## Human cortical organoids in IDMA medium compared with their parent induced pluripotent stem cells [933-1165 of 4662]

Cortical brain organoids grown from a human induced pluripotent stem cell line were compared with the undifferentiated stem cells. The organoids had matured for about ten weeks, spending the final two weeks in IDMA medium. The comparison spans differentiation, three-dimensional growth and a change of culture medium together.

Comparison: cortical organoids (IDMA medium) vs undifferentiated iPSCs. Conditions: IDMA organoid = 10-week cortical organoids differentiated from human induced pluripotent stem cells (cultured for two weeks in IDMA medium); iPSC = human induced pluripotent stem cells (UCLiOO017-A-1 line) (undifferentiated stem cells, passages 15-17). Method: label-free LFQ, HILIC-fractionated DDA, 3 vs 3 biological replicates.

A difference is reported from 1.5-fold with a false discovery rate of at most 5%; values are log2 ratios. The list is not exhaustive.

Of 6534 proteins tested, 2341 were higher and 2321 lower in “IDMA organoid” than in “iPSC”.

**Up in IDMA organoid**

| gene | name | log2 fold change | consistent replicates |
| --- | --- | --- | --- |
| CAMSAP2 | Calmodulin-regulated spectrin-associated protein 2 | +3.1 | 3/3 |
| ITFG1 | T-cell immunomodulatory protein | +3.0 | 3/3 |
| VCAN | Versican core protein | +3.0 | 3/3 |
| UNC13A | Protein unc-13 homolog A | +3.0 | 3/3 |
| GNAI2 | Guanine nucleotide-binding protein G(i) subunit alpha-2 | +3.0 | 3/3 |
| RAB39B | Ras-related protein Rab-39B | +3.0 | 3/3 |
| NSF | Vesicle-fusing ATPase | +3.0 | 3/3 |
| EPHB2 | Ephrin type-B receptor 2 | +3.0 | 3/3 |
| PGM2L1 | Glucose 1,6-bisphosphate synthase | +3.0 | 3/3 |
| MAGI2 | Membrane-associated guanylate kinase, WW and PDZ domain-containing protein 2 | +3.0 | 3/3 |
| DOP1B | Protein DOP1B | +3.0 | 3/3 |
| PCDHGB6 | Protocadherin gamma-B6 | +3.0 | 3/3 |
| NEDD4L | E3 ubiquitin-protein ligase NEDD4-like | +3.0 | 3/3 |
| EML1 | Echinoderm microtubule-associated protein-like 1 | +3.0 | 3/3 |
| ADARB1 | Double-stranded RNA-specific editase 1 | +3.0 | 3/3 |
| SYNGR1 | Synaptogyrin-1 | +2.9 | 3/3 |
| AMPH | Amphiphysin | +2.9 | 3/3 |
| KIF5C | Kinesin heavy chain isoform 5C | +2.9 | 3/3 |
| CXADR | Coxsackievirus and adenovirus receptor | +2.9 | 3/3 |
| CYFIP2 | Cytoplasmic FMR1-interacting protein 2 | +2.9 | 3/3 |
| ARSB | Arylsulfatase B | +2.9 | 3/3 |
| ARRB1 | Beta-arrestin-1 | +2.9 | 3/3 |
| PRKRA | Interferon-inducible double-stranded RNA-dependent protein kinase activator A | +2.9 | 3/3 |
| NT5DC3 | 5'-nucleotidase domain-containing protein 3 | +2.9 | 3/3 |
| CASK | Peripheral plasma membrane protein CASK | +2.9 | 3/3 |
| TBCK | TBC domain-containing protein kinase-like protein | +2.9 | 3/3 |
| ACTR10 | Actin-related protein 10 | +2.9 | 3/3 |
| HSDL2 | Hydroxysteroid dehydrogenase-like protein 2 | +2.9 | 3/3 |
| RAB14 | Ras-related protein Rab-14 | +2.9 | 3/3 |
| VPS11 | Vacuolar protein sorting-associated protein 11 homolog | +2.9 | 3/3 |
| RTN3 | Reticulon-3 | +2.9 | 3/3 |
| LRCH2 | Leucine-rich repeat and calponin homology domain-containing protein 2 | +2.9 | 3/3 |
| NOVA2 | RNA-binding protein Nova-2 | +2.9 | 3/3 |
| GUK1 | Guanylate kinase | +2.8 | 3/3 |
| DNAJB2 | DnaJ homolog subfamily B member 2 | +2.8 | 3/3 |
| FARP1 | FERM, ARHGEF and pleckstrin domain-containing protein 1 | +2.8 | 3/3 |
| PACSIN1 | Protein kinase C and casein kinase substrate in neurons protein 1 | +2.8 | 3/3 |
| CRACD | Capping protein-inhibiting regulator of actin dynamics | +2.8 | 3/3 |
| D2HGDH | D-2-hydroxyglutarate dehydrogenase, mitochondrial | +2.8 | 3/3 |
| PSMD10 | 26S proteasome non-ATPase regulatory subunit 10 | +2.8 | 3/3 |
| HAGH | Hydroxyacylglutathione hydrolase, mitochondrial | +2.8 | 3/3 |
| RAP1GDS1 | Rap1 GTPase-GDP dissociation stimulator 1 | +2.8 | 3/3 |
| VPS26B | Vacuolar protein sorting-associated protein 26B | +2.8 | 3/3 |
| GSTM2 | Glutathione S-transferase Mu 2 | +2.8 | 3/3 |
| MAPRE2 | Microtubule-associated protein RP/EB family member 2 | +2.8 | 3/3 |
| CLIP2 | CAP-Gly domain-containing linker protein 2 | +2.8 | 3/3 |
| RAB35 | Ras-related protein Rab-35 | +2.8 | 3/3 |
| RHOT1 | Mitochondrial Rho GTPase 1 | +2.8 | 3/3 |
| NDRG2 | Protein NDRG2 | +2.8 | 3/3 |
| APC | Adenomatous polyposis coli protein | +2.8 | 3/3 |
| MICAL3 | [F-actin]-monooxygenase MICAL3 | +2.8 | 3/3 |
| WDR7 | WD repeat-containing protein 7 | +2.8 | 3/3 |
| GGH | Gamma-glutamyl hydrolase | +2.8 | 3/3 |
| LPIN2 | Phosphatidate phosphatase LPIN2 | +2.8 | 3/3 |
| DDAH2 | Putative hydrolase DDAH2 | +2.8 | 3/3 |
| RBSN | Rabenosyn-5 | +2.8 | 3/3 |
| TM9SF3 | Transmembrane 9 superfamily member 3 | +2.7 | 3/3 |
| TUBB2B | Tubulin beta-2B chain | +2.7 | 3/3 |

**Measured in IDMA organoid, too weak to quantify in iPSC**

| gene name | name | replicates detected |
| --- | --- | --- |
| PSD | PH and SEC7 domain-containing protein 1 | 3/3 |
| RGS7 | Regulator of G-protein signaling 7 | 3/3 |
| CDH4 | Cadherin-4 | 3/3 |
| NDP | Norrin | 3/3 |
| MPC2 | Mitochondrial pyruvate carrier 2 | 3/3 |
| CHN2 | Beta-chimaerin | 3/3 |
| NLGN2 | Neuroligin-2 | 3/3 |
| ENC1 | Ectoderm-neural cortex protein 1 | 3/3 |
| ISLR2 | Immunoglobulin superfamily containing leucine-rich repeat protein 2 | 3/3 |
| STUM | Protein stum homolog | 3/3 |
| PPP2R5B | Serine/threonine-protein phosphatase 2A 56 kDa regulatory subunit beta isoform | 3/3 |
| NAV3 | Neuron navigator 3 | 3/3 |
| PIK3R1 | Phosphatidylinositol 3-kinase regulatory subunit alpha | 3/3 |
| PEX11B | Peroxisomal membrane protein 11B | 3/3 |
| SDR39U1 | Epimerase family protein SDR39U1 | 3/3 |
| CPLX2 | Complexin-2 | 3/3 |
| SPTBN4 | Spectrin beta chain, non-erythrocytic 4 | 3/3 |
| NSG2 | Neuronal vesicle trafficking-associated protein 2 | 3/3 |
| LRRC7 | Leucine-rich repeat-containing protein 7 | 3/3 |
| GABBR2 | Gamma-aminobutyric acid type B receptor subunit 2 | 3/3 |
| PLGRKT | Plasminogen receptor (KT) | 3/3 |
| JAKMIP1 | Janus kinase and microtubule-interacting protein 1 | 3/3 |
| SIGMAR1 | Sigma non-opioid intracellular receptor 1 | 3/3 |
| COMMD2 | COMM domain-containing protein 2 | 3/3 |
| PANX1 | Pannexin-1 | 3/3 |
| STXBP5 | Syntaxin-binding protein 5 | 3/3 |
| GUCY1A1 | Guanylate cyclase soluble subunit alpha-1 | 3/3 |
| NPNT | Nephronectin | 3/3 |
| ST8SIA2 | Alpha-2,8-sialyltransferase 8B | 3/3 |
| PDE1C | Dual specificity calcium/calmodulin-dependent 3',5'-cyclic nucleotide phosphodiesterase 1C | 3/3 |
| RAC3 | Ras-related C3 botulinum toxin substrate 3 | 3/3 |
| OPHN1 | Oligophrenin-1 | 3/3 |
| MPP3 | MAGUK p55 subfamily member 3 | 3/3 |
| SETD7 | Histone-lysine N-methyltransferase SETD7 | 3/3 |
| TSPO | Translocator protein | 3/3 |
| ARL10 | ADP-ribosylation factor-like protein 10 | 3/3 |
| ABCA3 | Phospholipid-transporting ATPase ABCA3 | 3/3 |
| CACNB1 | Voltage-dependent L-type calcium channel subunit beta-1 | 3/3 |
| MAN2A2 | Alpha-mannosidase 2x | 3/3 |
| FBXO41 | F-box only protein 41 | 3/3 |
| GRIA1 | Glutamate receptor 1 | 3/3 |
| CCNY | Cyclin-Y | 3/3 |
| SMOC1 | SPARC-related modular calcium-binding protein 1 | 3/3 |
| MMAA | Methylmalonic aciduria type A protein, mitochondrial | 3/3 |
| CNR1 | Cannabinoid receptor 1 | 3/3 |
| PDGFC | Platelet-derived growth factor C | 3/3 |
| CLGN | Calmegin | 3/3 |
| CLIP3 | CAP-Gly domain-containing linker protein 3 | 3/3 |
| SLC17A7 | Vesicular glutamate transporter 1 | 3/3 |
| HIVEP2 | Transcription factor HIVEP2 | 3/3 |
| PCDHA4 | Protocadherin alpha-4 | 3/3 |
| SPOCK1 | Testican-1 | 3/3 |
| RNF25 | E3 ubiquitin-protein ligase RNF25 | 3/3 |
| PLXNA3 | Plexin-A3 | 3/3 |
| KAZN | Kazrin | 3/3 |
| POU3F3 | POU domain, class 3, transcription factor 3 | 3/3 |
| RUNDC3A | RUN domain-containing protein 3A | 3/3 |
| PHYHIP | Phytanoyl-CoA hydroxylase-interacting protein | 3/3 |

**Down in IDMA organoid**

| gene | protein | log2 fold change | consistent replicates |
| --- | --- | --- | --- |
| CAST | Calpastatin | -3.2 | 3/3 |
| ZGPAT | Zinc finger CCCH-type with G patch domain-containing protein | -3.2 | 2/2 |
| MKLN1 | Muskelin | -3.2 | 2/2 |
| ATP5PF | ATP synthase peripheral stalk subunit F6, mitochondrial | -3.2 | 3/3 |
| LRRN1 | Leucine-rich repeat neuronal protein 1 | -3.2 | 3/3 |
| RRP1 | Ribosomal RNA processing protein 1 homolog A | -3.2 | 3/3 |
| UBR5 | E3 ubiquitin-protein ligase UBR5 | -3.2 | 3/3 |
| MTHFD1L | Monofunctional C1-tetrahydrofolate synthase, mitochondrial | -3.2 | 3/3 |
| RCOR2 | REST corepressor 2 | -3.2 | 3/3 |
| CARMIL1 | F-actin-uncapping protein LRRC16A | -3.2 | 3/3 |
| ZC3H11A | Zinc finger CCCH domain-containing protein 11A | -3.1 | 3/3 |
| AP3B1 | AP-3 complex subunit beta-1 | -3.1 | 3/3 |
| ECD | Protein ecdysoneless homolog | -3.1 | 3/3 |
| PTBP1 | Polypyrimidine tract-binding protein 1 | -3.1 | 3/3 |
| PTPN12 | Tyrosine-protein phosphatase non-receptor type 12 | -3.1 | 3/3 |
| NIFK | MKI67 FHA domain-interacting nucleolar phosphoprotein | -3.1 | 3/3 |
| ZNF622 | Cytoplasmic 60S subunit biogenesis factor ZNF622 | -3.1 | 3/3 |
| RRP7A | Ribosomal RNA-processing protein 7 homolog A | -3.1 | 3/3 |
| DHX8 | ATP-dependent RNA helicase DHX8 | -3.1 | 3/3 |
| PALS1 | Protein PALS1 | -3.1 | 3/3 |
| HMBS | Porphobilinogen deaminase | -3.1 | 3/3 |
| AATF | Protein AATF | -3.0 | 3/3 |
| RBM34 | RNA-binding protein 34 | -3.0 | 3/3 |
| TRIP4 | Activating signal cointegrator 1 | -3.0 | 3/3 |
| STK26 | Serine/threonine-protein kinase 26 | -3.0 | 3/3 |
| CROCC | Rootletin | -3.0 | 3/3 |
| FBXO22 | F-box only protein 22 | -3.0 | 3/3 |
| CWC27 | Spliceosome-associated protein CWC27 homolog | -3.0 | 3/3 |
| PCM1 | Pericentriolar material 1 protein | -3.0 | 3/3 |
| DNAJC9 | DnaJ homolog subfamily C member 9 | -3.0 | 3/3 |
| BOD1L1 | Biorientation of chromosomes in cell division protein 1-like 1 | -3.0 | 3/3 |
| CCDC9 | Coiled-coil domain-containing protein 9 | -3.0 | 3/3 |
| RFC4 | Replication factor C subunit 4 | -3.0 | 3/3 |
| KLHL7 | Kelch-like protein 7 | -3.0 | 3/3 |
| BUD13 | BUD13 homolog | -3.0 | 3/3 |
| DDX10 | Probable ATP-dependent RNA helicase DDX10 | -3.0 | 3/3 |
| POLD2 | DNA polymerase delta subunit 2 | -3.0 | 3/3 |
| PNISR | Arginine/serine-rich protein PNISR | -3.0 | 3/3 |
| CAD | Multifunctional protein CAD | -3.0 | 3/3 |
| ARHGEF1 | Rho guanine nucleotide exchange factor 1 | -3.0 | 3/3 |
| BRAT1 | Integrator complex assembly factor BRAT1 | -3.0 | 3/3 |
| FSTL1 | Follistatin-related protein 1 | -3.0 | 2/2 |
| RNASEH2A | Ribonuclease H2 subunit A | -2.9 | 3/3 |
| PRRC2C | Protein PRRC2C | -2.9 | 3/3 |
| SPC24 | Kinetochore protein Spc24 | -2.9 | 3/3 |
| SLC2A3/SLC2A14 | Solute carrier family 2, facilitated glucose transporter member 3 | -2.9 | 3/3 |
| SAFB2 | Scaffold attachment factor B2 | -2.9 | 3/3 |
| POLR3E | DNA-directed RNA polymerase III subunit RPC5 | -2.9 | 3/3 |
| RNASEH2B | Ribonuclease H2 subunit B | -2.9 | 3/3 |
| PRKD2 | Serine/threonine-protein kinase D2 | -2.9 | 3/3 |
| RCL1 | RNA 3'-terminal phosphate cyclase-like protein | -2.9 | 3/3 |
| DDX18 | ATP-dependent RNA helicase DDX18 | -2.9 | 3/3 |
| SUZ12 | Polycomb protein SUZ12 | -2.9 | 3/3 |
| DAXX | Death domain-associated protein 6 | -2.9 | 3/3 |
| AIF1L | Allograft inflammatory factor 1-like | -2.9 | 3/3 |
| CTH | Cystathionine gamma-lyase | -2.9 | 3/3 |
| GIGYF2 | GRB10-interacting GYF protein 2 | -2.9 | 3/3 |
| RSL1D1 | Ribosomal L1 domain-containing protein 1 | -2.9 | 3/3 |

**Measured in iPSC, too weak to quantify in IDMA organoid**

| symbol | description | replicates detected |
| --- | --- | --- |
| MAML1 | Mastermind-like protein 1 | 3/3 |
| NFAT5 | Nuclear factor of activated T-cells 5 | 3/3 |
| ZNF185 | Zinc finger protein 185 | 3/3 |
| MASTL | Serine/threonine-protein kinase greatwall | 3/3 |
| CYBA | Cytochrome b-245 light chain | 3/3 |
| ASPM | Abnormal spindle-like microcephaly-associated protein | 3/3 |
| NUF2 | Kinetochore protein Nuf2 | 3/3 |
| CCNB2 | G2/mitotic-specific cyclin-B2 | 3/3 |
| NECAP2 | Adaptin ear-binding coat-associated protein 2 | 3/3 |
| KBTBD8 | Kelch repeat and BTB domain-containing protein 8 | 3/3 |
| NIBAN1 | Protein Niban 1 | 3/3 |
| SINHCAF | SIN3-HDAC complex-associated factor | 3/3 |
| CIP2A | Protein CIP2A | 3/3 |
| SASS6 | Spindle assembly abnormal protein 6 homolog | 3/3 |
| KIF14 | Kinesin-like protein KIF14 | 3/3 |
| KANK1 | KN motif and ankyrin repeat domain-containing protein 1 | 3/3 |
| ZNF649 | Zinc finger protein 649 | 3/3 |
| RACGAP1 | Rac GTPase-activating protein 1 | 3/3 |
| ZNF483 | Zinc finger protein 483 | 3/3 |
| CCDC59 | Thyroid transcription factor 1-associated protein 26 | 3/3 |
| LCK | Tyrosine-protein kinase Lck | 3/3 |
| FLT1 | Vascular endothelial growth factor receptor 1 | 3/3 |
| CBX2 | Chromobox protein homolog 2 | 3/3 |
| AURKA | Aurora kinase A | 3/3 |
| VRK2 | Serine/threonine-protein kinase VRK2 | 3/3 |
| SKA3 | Spindle and kinetochore-associated protein 3 | 3/3 |
| NHSL3 | NHS-like protein 3 | 3/3 |
| WRN | Bifunctional 3'-5' exonuclease/ATP-dependent helicase WRN | 3/3 |
| LLGL2 | LLGL scribble cell polarity complex component 2 | 3/3 |
| PIPOX | Peroxisomal sarcosine oxidase | 3/3 |
| DPH2 | 2-(3-amino-3-carboxypropyl)histidine synthase subunit 2 | 3/3 |
| WDR62 | WD repeat-containing protein 62 | 3/3 |
| KIAA1217 | Sickle tail protein homolog | 3/3 |
| PIMREG | Protein PIMREG | 3/3 |
| PLS1 | Plastin-1 | 3/3 |
| DUS3L | tRNA-dihydrouridine(47) synthase [NAD(P)(+)]-like | 3/3 |
| TEAD3 | Transcriptional enhancer factor TEF-5 | 3/3 |
| GINS2 | DNA replication complex GINS protein PSF2 | 3/3 |
| RAB43 | Ras-related protein Rab-43 | 3/3 |
| TMEM165 | Putative divalent cation/proton antiporter TMEM165 | 3/3 |
| SCPEP1 | Retinoid-inducible serine carboxypeptidase | 3/3 |
| RAVER2 | Ribonucleoprotein PTB-binding 2 | 3/3 |
| TSTD1 | Thiosulfate:glutathione sulfurtransferase | 3/3 |
| MAP3K4 | Mitogen-activated protein kinase kinase kinase 4 | 3/3 |
| RBMS1 | RNA-binding motif, single-stranded-interacting protein 1 | 3/3 |
| SRFBP1 | Serum response factor-binding protein 1 | 3/3 |
| TEAD4/TEAD1 | Transcriptional enhancer factor TEF-3 | 3/3 |
| FHOD1 | FH1/FH2 domain-containing protein 1 | 3/3 |
| ACSS3 | Acyl-CoA synthetase short-chain family member 3, mitochondrial | 3/3 |
| FADD | FAS-associated death domain protein | 3/3 |
| GULP1 | PTB domain-containing engulfment adapter protein 1 | 3/3 |
| NOM1 | Nucleolar MIF4G domain-containing protein 1 | 3/3 |
| DHX33 | ATP-dependent RNA helicase DHX33 | 3/3 |
| CKS2 | Cyclin-dependent kinases regulatory subunit 2 | 3/3 |
| ZNF507 | Zinc finger protein 507 | 3/3 |
| STK10 | Serine/threonine-protein kinase 10 | 3/3 |
| IQGAP3 | Ras GTPase-activating-like protein IQGAP3 | 3/3 |
| ARAP3 | Arf-GAP with Rho-GAP domain, ANK repeat and PH domain-containing protein 3 | 3/3 |
| EEF2K | Eukaryotic elongation factor 2 kinase | 3/3 |